Gallus gallus Integrator complex subunit 5 (INTS5)

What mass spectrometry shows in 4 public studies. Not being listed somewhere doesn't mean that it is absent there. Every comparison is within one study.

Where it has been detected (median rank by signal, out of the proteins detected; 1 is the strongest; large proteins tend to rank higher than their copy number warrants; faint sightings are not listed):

chondrogenic micromass culture [#1300 of 5900 (1 study)]
midbrain [#2300 of 5800 (1 study)]
liver [#2300 of 5300 (1 study)]
DT40 cells [#2400 of 4100 (1 study)]

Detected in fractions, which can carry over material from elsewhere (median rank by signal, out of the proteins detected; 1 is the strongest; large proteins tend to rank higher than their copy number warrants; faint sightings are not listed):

DT40 cells, chromatin [#730 of 4200 (1 study)]

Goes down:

chondrogenic micromass cultures from chicken embryonic limb bud chondroprogenitor cells; day 15 vs day 1 of chondrogenic culture: 11x (n=3)
chondrogenic micromass cultures from chicken embryonic limb bud chondroprogenitor cells; day 6 vs day 1 of chondrogenic culture: 10x (n=3)